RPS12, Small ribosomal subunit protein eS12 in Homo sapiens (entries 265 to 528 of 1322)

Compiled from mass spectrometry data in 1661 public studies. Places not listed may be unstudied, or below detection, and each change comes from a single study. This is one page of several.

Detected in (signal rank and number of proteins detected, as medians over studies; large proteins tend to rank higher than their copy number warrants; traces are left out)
• KG-1a cells  rank 260 of 6000 (1 study)
• HPB-ALL cells  rank 190 of 3200 (1 study)
• NB4 cells  rank 230 of 4900 (2 studies, 170 to 290)
• EGI-1 cells  rank 250 of 5800 (1 study)
• A549 cells (Homo sapiens with Influenza A virus)  rank 280 of 7100 (4 studies, 23 to 570)
• A1847 cells  rank 220 of 4400 (1 study)
• K562 cells  rank 260 of 5900 (24 studies, middle half 120 to 500)
• MDA-MB-436 cells  rank 140 of 1600 (1 study)
• pancreatic duct-like organoids  rank 240 of 5200 (2 studies, 150 to 330)
• U937 cells  rank 250 of 5400 (6 studies, 93 to 450)
• Hs 766T cells  rank 160 of 2400 (2 studies, 150 to 180)
• SK-N-BE(2) cells  rank 270 of 6600 (2 studies, 200 to 350)
• neural stem cell spheroids  rank 170 of 2600 (1 study)
• imBMEP-A cells  rank 200 of 3500 (1 study)
• iPSC-derived skeletal muscle cells  rank 120 of 1200 (1 study)
• MelJuSo cells  rank 240 of 5000 (2 studies, 230 to 250)
• ME-1 cells  rank 260 of 5800 (1 study)
• BJ fibroblasts  rank 170 of 2500 (1 study)
• CFPAC-1 cells  rank 160 of 2200 (2 studies, 150 to 170)
• THP-1 macrophages (Homo sapiens with Vaccinia virus)  rank 290 of 7200 (1 study)
• MD55A3 cells  rank 310 of 7700 (1 study)
• cytotrophoblast progenitor cells  rank 190 of 2900 (1 study)
• HPAC cells  rank 170 of 2400 (3 studies, 150 to 330)
• NT2 cells  rank 270 of 6100 (2 studies, 190 to 360)
• dental pulp stem cells  rank 230 of 4400 (1 study)
• RS4;11 cells  rank 270 of 5800 (1 study)
• CHLA-266 cells  rank 180 of 2700 (1 study)
• bronchial epithelial cells (Homo sapiens with Severe acute respiratory syndrome coronavirus 2)  rank 260 of 5400 (1 study)
• circulating osteoprogenitor cells  rank 190 of 2900 (1 study)
• hematopoietic stem cells  rank 210 of 3500 (1 study)
• hCMEC/D3 cells  rank 260 of 5500 (2 studies, 210 to 310)
• HUVEC  rank 280 of 6000 (7 studies, 210 to 940)
• prostate cancer organoids  rank 300 of 7100 (1 study)
• SUM159PT cells  rank 270 of 5600 (6 studies, 46 to 960)
• exocrine pancreas  rank 280 of 5800 (2 studies, 88 to 460)
• 1321N1 cells  rank 380 of 11000 (1 study)
• induced hepatocytes  rank 280 of 5900 (1 study)
• pheochromocytoma cells  rank 220 of 3600 (1 study)
• THP-1 macrophages  rank 230 of 4000 (10 studies, middle half 95 to 290)
• AsPC-1 cells  rank 230 of 4000 (3 studies, 190 to 250)
• granulosa cells  rank 230 of 4000 (4 studies, 170 to 520)
• jejunal mucosa  rank 300 of 6400 (1 study)
• cultured breast cell line  rank 310 of 6900 (1 study)
• HT-1080 cells  rank 260 of 5000 (5 studies, 110 to 300)
• HGEK-16 gingival keratinocytes  rank 210 of 3100 (1 study)
• ML-2 cells  rank 280 of 5800 (1 study)
• U251 cells  rank 280 of 5400 (3 studies, 190 to 1200)
• AML cells  rank 290 of 5800 (4 studies, 110 to 400)
• SK-N-SH cells (Homo sapiens with Severe acute respiratory syndrome coronavirus 2)  rank 260 of 4600 (1 study)
• umbilical vein endothelial cells  rank 240 of 4100 (6 studies, 84 to 450)
• intrahepatic cholangiocarcinoma cell lines  rank 200 of 2700 (1 study)
• intestinal epithelial cell monolayers  rank 280 of 5500 (1 study)
• bronchial epithelial cells (Homo sapiens with Severe acute respiratory syndrome-related coronavirus)  rank 280 of 5400 (1 study)
• THP-1 cells (Homo sapiens with Mycobacterium marinum)  rank 210 of 3100 (1 study)
• organotypic epidermis  rank 310 of 6700 (1 study)
• testicular peritubular cells  rank 190 of 2600 (2 studies, 150 to 240)
• A549 cells (Homo sapiens with Severe acute respiratory syndrome coronavirus 2)  rank 240 of 4100 (4 studies, 150 to 930)
• cancer cell lines  rank 320 of 6900 (2 studies, 120 to 520)
• Capan-2 cells  rank 190 of 2400 (3 studies, 160 to 220)
• HGEK-16 gingival keratinocytes (Homo sapiens with Aggregatibacter aphrophilus with Aggregatibacter actinomycetemcomitans)  rank 220 of 3300 (1 study)
• HGEK-16 gingival keratinocytes (Homo sapiens with Aggregatibacter aphrophilus)  rank 220 of 3300 (1 study)
• THP-1 cells  rank 260 of 4400 (20 studies, middle half 180 to 550)
• HSMM-C3 cells  rank 250 of 4100 (1 study)
• peripheral blood leukocytes  rank 250 of 4100 (1 study)
• RT-112 cells  rank 200 of 2600 (2 studies, 56 to 340)
• SQ20B cells  rank 220 of 3200 (1 study)
• synovial membrane  rank 330 of 7000 (1 study)
• GAMG cells  rank 330 of 7000 (2 studies, 230 to 430)
• Burkitt lymphoma tumor  rank 280 of 4900 (1 study)
• neuroblastoma cells  rank 190 of 2300 (2 studies, 120 to 270)
• LNCaP cells  rank 280 of 5000 (8 studies, middle half 180 to 440)
• cultured adipocytes  rank 310 of 6000 (1 study)
• brain microvascular endothelial cells  rank 280 of 4900 (5 studies, 200 to 350)
• 1BR3-hTERT cells  rank 340 of 7400 (1 study)
• reticulocytes  rank 140 of 1200 (1 study)
• SK-MEL-239 cells  rank 280 of 4700 (1 study)
• Kasumi-1 cells  rank 270 of 4500 (3 studies, 55 to 1000)
• 2102Ep cells  rank 230 of 3200 (1 study)
• colorectal cancer organoids  rank 270 of 4600 (4 studies, 63 to 1000)
• H226 cells  rank 230 of 3100 (1 study)
• HFF-1 cells (Homo sapiens with Monkeypox virus)  rank 220 of 3000 (1 study)
• KM12SM cells  rank 330 of 6700 (1 study)
• MCF10A cells  rank 240 of 3400 (11 studies, middle half 150 to 380)
• KM12C cells  rank 340 of 6800 (1 study)
• umbilical cord blood  rank 190 of 2200 (1 study)
• WM-266-4 cells  rank 200 of 2500 (1 study)
• nasal epithelium ALI culture  rank 270 of 4300 (1 study)
• SCC-25 cells  rank 240 of 3300 (1 study)
• trophectoderm stem cells  rank 230 of 3000 (1 study)
• iPSC-derived cardiomyocytes  rank 280 of 4600 (8 studies, middle half 140 to 520)
• chorionic villi  rank 160 of 1500 (1 study)
• nasal epithelium ALI culture (Homo sapiens with Severe acute respiratory syndrome coronavirus 2)  rank 270 of 4300 (1 study)
• HFF-1 cells (Homo sapiens with Human betaherpesvirus 5)  rank 300 of 5100 (1 study)
• 293T cells  rank 300 of 5400 (2 studies, 150 to 460)
• SKOV3-IP1 cells  rank 330 of 6300 (1 study)
• BxPC-3 cells  rank 220 of 2800 (4 studies, 130 to 250)
• bronchial epithelial cells  rank 260 of 3700 (3 studies, 250 to 1100)
• JSQ-3 cells  rank 240 of 3300 (1 study)
• HepaRG cells  rank 200 of 2200 (3 studies, 160 to 330)
• CD4+CCR6+ T cells  rank 300 of 5000 (1 study)
• low-grade serous ovarian carcinoma cell lines  rank 310 of 5500 (1 study)
• limbal epithelial stem cells  rank 270 of 4100 (1 study)
• MDA-MB-231 cells  rank 270 of 4100 (40 studies, middle half 140 to 470)
• MUTZ-3 cells  rank 280 of 4200 (1 study)
• SK-MEL-28 cells  rank 360 of 7000 (2 studies, 330 to 380)
• OVCAR-8 cells  rank 330 of 6000 (3 studies, 190 to 980)
• triple-negative breast cancer cells  rank 200 of 2300 (1 study)
• colorectal tumor  rank 270 of 4000 (5 studies, 250 to 360)
• SW480 and SW620 cells  rank 260 of 3700 (1 study)
• thymus  rank 240 of 3100 (1 study)
• RKO cells  rank 320 of 5200 (9 studies, middle half 180 to 920)
• C-33 A cells  rank 160 of 1400 (1 study)
• menstrual blood-derived mesenchymal stem cells  rank 160 of 1300 (1 study)
• HGEK-16 gingival keratinocytes (Homo sapiens with Aggregatibacter actinomycetemcomitans)  rank 250 of 3300 (1 study)
• H1944 cells  rank 230 of 2700 (1 study)
• low-density neutrophils  rank 250 of 3200 (1 study)
• 786-O cells  rank 190 of 1900 (2 studies, 130 to 250)
• Ewing sarcoma xenograft tumors (Homo sapiens with Mus musculus)  rank 330 of 5600 (1 study)
• ovarian tumor  rank 380 of 7300 (3 studies, 290 to 390)
• T24 cells  rank 300 of 4400 (4 studies, 35 to 390)
• RH36 cells  rank 290 of 4300 (1 study)
• CD8+ CAR-T cells  rank 360 of 6400 (1 study)
• 22Rv1 cells  rank 320 of 5100 (9 studies, middle half 200 to 440)
• cancer-associated fibroblasts  rank 370 of 6700 (2 studies, 200 to 540)
• pancreatic stellate cells  rank 230 of 2600 (2 studies, 100 to 360)
• AML blasts  rank 350 of 5800 (2 studies, 270 to 420)
• pancreas  rank 270 of 3600 (6 studies, 180 to 670)
• endometrium  rank 290 of 4000 (1 study)
• AC16 cells (Homo sapiens with Severe acute respiratory syndrome coronavirus 2)  rank 300 of 4400 (1 study)
• olfactory neuroepithelial cells  rank 250 of 2900 (1 study)
• breast cell lines  rank 220 of 2300 (1 study)
• PSN1 cells  rank 440 of 8900 (1 study)
• Caki-2 cells  rank 210 of 2100 (2 studies, 170 to 260)
• melanoma tumor  rank 240 of 2700 (1 study)
• cerebral organoids  rank 340 of 5400 (9 studies, middle half 210 to 430)
• UM-UC-3 cells  rank 300 of 4100 (2 studies, 210 to 400)
• pluripotent stem cell-derived neurons  rank 300 of 4100 (1 study)
• A-498 cells  rank 340 of 5300 (2 studies, 160 to 530)
• MDA-MB-468 cells  rank 350 of 5600 (5 studies, 190 to 1100)
• transplanted colon organoids  rank 320 of 4700 (1 study)
• MRC-5 cells  rank 280 of 3500 (3 studies, 190 to 800)
• MKN cells  rank 220 of 2200 (1 study)
• iPS cells  rank 280 of 3400 (5 studies, 220 to 670)
• iPSC-derived neural stem cells (Homo sapiens with Zika virus)  rank 190 of 1500 (1 study)
• BT12 cells  rank 230 of 2400 (1 study)
• RPE1 cells  rank 260 of 3000 (6 studies, 100 to 320)
• SNU-C5 cells (Homo sapiens with Escherichia coli)  rank 460 of 9100 (1 study)
• SK-HEP-1 cells  rank 290 of 3600 (1 study)
• LS1034 cells  rank 430 of 7900 (1 study)
• HSC-6 cells  rank 280 of 3200 (1 study)
• SK-N-BE(2) cells (Homo sapiens with Human alphaherpesvirus 3)  rank 370 of 5600 (1 study)
• brainstem organoids  rank 270 of 3000 (1 study)
• SNU-C5 cells  rank 440 of 8000 (1 study)
• Expi293F cells  rank 290 of 3400 (1 study)
• ERα-CALUX cells  rank 340 of 4700 (1 study)
• MKN45 cells  rank 250 of 2400 (1 study)
• myoblasts (Homo sapiens with Zika virus)  rank 290 of 3300 (1 study)
• U2OS cells  rank 350 of 4800 (20 studies, middle half 230 to 480)
• pancreatic tumor  rank 360 of 5100 (4 studies, 310 to 650)
• MDA-MB-231-LM2 cells  rank 380 of 5600 (1 study)
• bone marrow  rank 310 of 3800 (2 studies, 180 to 440)
• lung adenocarcinoma cells  rank 380 of 5600 (3 studies, 120 to 430)
• skin tumor  rank 300 of 3500 (2 studies, 240 to 350)
• fibroblasts (Homo sapiens with human cytomegalovirus)  rank 410 of 6600 (1 study)
• HMy2.C1R cells  rank 450 of 7700 (1 study)
• iPSC-derived neural stem cells  rank 200 of 1500 (1 study)
• jejunal enterocytes  rank 400 of 6200 (1 study)
• SW1990 cells  rank 430 of 7000 (1 study)
• ovary  rank 310 of 3600 (2 studies, 260 to 360)
• MO3.13 cells  rank 220 of 1800 (4 studies, 130 to 750)
• LN-18 cells  rank 240 of 2300 (1 study)
• H292 cells  rank 210 of 1700 (1 study)
• gingival crevicular fluid (Homo sapiens with microbial community)  rank 260 of 2500 (1 study)
• CD4+ T cells  rank 380 of 5200 (4 studies, 300 to 470)
• iPSC-derived cardiac cells  rank 430 of 6800 (1 study)
• H1688 cells  rank 240 of 2200 (1 study)
• trophoblast stem cells  rank 380 of 5200 (2 studies, 180 to 580)
• rectal cancer  rank 330 of 4000 (1 study)
• T2 cells  rank 360 of 4700 (1 study)
• germinal vesicle oocytes  rank 410 of 6000 (1 study)
• iPSC-derived astrocytes (Homo sapiens with JC polyomavirus)  rank 460 of 7600 (1 study)
• colon mucosa  rank 330 of 3700 (4 studies, 250 to 490)
• BEAS-2B cells  rank 270 of 2500 (3 studies, 86 to 650)
• MNT-1 cells  rank 410 of 5800 (2 studies, 170 to 640)
• iPSC-derived endothelial cells  rank 440 of 6700 (1 study)
• iPSC-derived macrophages  rank 360 of 4500 (4 studies, 280 to 660)
• CD3+ T cells  rank 300 of 3100 (1 study)
• conventional CD4+ T cells  rank 290 of 3000 (1 study)
• HaCaT cells (Homo sapiens with Human alphaherpesvirus 1)  rank 410 of 5800 (1 study)
• air-liquid interface bronchial epithelial cultures (Homo sapiens with Rhinovirus C)  rank 240 of 1900 (1 study)
• regulatory T cells  rank 300 of 3100 (1 study)
• esophageal epithelium  rank 280 of 2500 (1 study)
• MOLT-4 cells  rank 410 of 5600 (2 studies, 190 to 630)
• Caco-2 cells  rank 380 of 4500 (7 studies, 110 to 850)
• tumor-associated macrophages  rank 380 of 4700 (2 studies, 360 to 400)
• CD4+ CAR-T cells  rank 400 of 5100 (1 study)
• monocyte-derived mature dendritic cells (Homo sapiens with Human alphaherpesvirus 1)  rank 350 of 3900 (1 study)
• A549 cells (Homo sapiens with Simian adenovirus Y25 with Severe acute respiratory syndrome coronavirus 2)  rank 450 of 6400 (1 study)
• bladder cancer cell lines  rank 390 of 4900 (1 study)
• iPSC-derived neural stem cells (Homo sapiens with Dengue virus)  rank 220 of 1500 (1 study)
• cartilage chondrocytes  rank 320 of 3100 (1 study)
• NUGC cells  rank 270 of 2200 (1 study)
• hepatic stellate cells  rank 460 of 6400 (1 study)
• D283 Med cells  rank 560 of 9600 (1 study)
• Calu-3 cells (Homo sapiens with Severe acute respiratory syndrome coronavirus 2)  rank 490 of 7400 (4 studies, 160 to 1700)
• placenta  rank 230 of 1600 (3 studies, 220 to 620)
• H1792 cells  rank 310 of 2900 (1 study)
• HK-2 cells (Homo sapiens with Severe acute respiratory syndrome coronavirus 2)  rank 380 of 4300 (1 study)
• colon organoids  rank 340 of 3300 (3 studies, 120 to 480)
• exocrine pancreas parenchyma  rank 450 of 5900 (1 study)
• 293T cells (Homo sapiens with Severe acute respiratory syndrome coronavirus 2)  rank 510 of 7600 (1 study)
• pelvis  rank 430 of 5400 (1 study)
• tonsil  rank 350 of 3600 (2 studies, 260 to 440)
• LGG275 astrocytoma cells  rank 430 of 5300 (1 study)
• astrocytes  rank 370 of 4000 (3 studies, 170 to 640)
• BT-474 cells  rank 450 of 5800 (4 studies, 160 to 1500)
• PANC-1 and stellate cell co-culture  rank 280 of 2200 (1 study)
• OCI-Ly1 cells  rank 530 of 7900 (1 study)
• melanoma  rank 510 of 7300 (3 studies, 220 to 1300)
• induced neurons  rank 460 of 5900 (5 studies, 200 to 2000)
• Ewing sarcoma cells  rank 510 of 7300 (1 study)
• brain organoids (Homo sapiens with Oropouche virus)  rank 430 of 5200 (1 study)
• liver metastasis  rank 500 of 7000 (1 study)
• pericytes (Homo sapiens with Severe acute respiratory syndrome coronavirus 2)  rank 490 of 6500 (1 study)
• monocyte-derived mature dendritic cells (Homo sapiens with Human alphaherpesvirus 2)  rank 380 of 3900 (1 study)
• tumor interstitial fluid  rank 220 of 1400 (2 studies, 200 to 250)
• ReN-derived astrocytes  rank 290 of 2300 (1 study)
• cortical neurons  rank 280 of 2200 (1 study)
• Caco-2 cells (Homo sapiens with Severe acute respiratory syndrome coronavirus 2)  rank 440 of 5100 (4 studies, 210 to 670)
• macrophages  rank 380 of 3900 (1 study)
• OECM-1 cells  rank 500 of 6700 (1 study)
• CuFi-5 cells  rank 370 of 3700 (1 study)
• bone marrow plasma cells  rank 430 of 4900 (2 studies, 46 to 820)
• cardiac organoids  rank 450 of 5200 (2 studies, 420 to 480)
• skeletal muscle myotubes  rank 360 of 3400 (2 studies, 190 to 540)
• HepAD38 cells  rank 420 of 4400 (1 study)
• HFFF2 cells (Homo sapiens with Human betaherpesvirus 5)  rank 520 of 6800 (1 study)
• monocyte-derived dendritic cells  rank 290 of 2100 (1 study)
• monocyte-derived macrophages  rank 410 of 4300 (9 studies, middle half 270 to 510)
• choroid plexus organoids  rank 500 of 6300 (1 study)
• foreskin fibroblasts  rank 350 of 3000 (3 studies, 340 to 1200)
• SiHa cells  rank 240 of 1400 (1 study)
• aortic valve  rank 390 of 3800 (1 study)
• epidermis  rank 270 of 1900 (5 studies, 140 to 770)
• UMRC-2 cells  rank 310 of 2400 (1 study)
• monocyte-derived mature dendritic cells  rank 400 of 3900 (1 study)
• Huh7 cells (Homo sapiens with Severe acute respiratory syndrome coronavirus 2)  rank 490 of 5900 (2 studies, 290 to 690)
• pancreatic tumor epithelium  rank 360 of 3200 (1 study)
• NCI-H1975 cells  rank 480 of 5500 (2 studies, 210 to 740)
• acute myeloid leukemia cells  rank 420 of 4300 (1 study)
• LX-2 cells  rank 550 of 7300 (2 studies, 180 to 920)
• T47D cells  rank 420 of 4300 (8 studies, middle half 240 to 720)
• T cells  rank 400 of 3700 (7 studies, 150 to 940)
• ovarian clear cell carcinoma cells  rank 500 of 6100 (1 study)
• A549-hACE2 cells (Homo sapiens with Severe acute respiratory syndrome coronavirus 2)  rank 530 of 6700 (1 study)
• A549-hACE2 cells  rank 540 of 6700 (1 study)
• astrocytes (Homo sapiens with Severe acute respiratory syndrome coronavirus 2)  rank 490 of 5600 (1 study)
• HFE cells  rank 270 of 1700 (1 study)
• ACH-3P cells  rank 330 of 2600 (1 study)
• gingiva  rank 250 of 1400 (1 study)
• placental villi  rank 380 of 3200 (1 study)
• colon goblet cells  rank 550 of 6800 (1 study)
• pancreatic islets  rank 450 of 4700 (3 studies, 65 to 580)
• chronic lymphocytic leukemia cells  rank 410 of 3800 (3 studies, 180 to 2000)